== moc3 (Transcriptional regulatory protein moc3), Schizosaccharomyces pombe ==

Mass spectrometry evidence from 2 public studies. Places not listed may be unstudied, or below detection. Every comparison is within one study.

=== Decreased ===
* phosphate starvation for 12 h vs phosphate-replete medium — culture medium of Schizosaccharomyces pombe cells grown in defined synthetic medium for 12 h — 2.3× (n=3)

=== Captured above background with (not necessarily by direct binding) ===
* Dal2-3xFLAG pull-down vs untagged control, at 150 mM NaCl — anti-FLAG pull-downs from fission yeast Schizosaccharomyces pombe cells — quantified only in Dal2 150 mM (n=3)
* Dal2-3xFLAG pull-down vs untagged control, at 500 mM NaCl — anti-FLAG pull-downs from fission yeast Schizosaccharomyces pombe cells — quantified only in Dal2 500 mM (n=3)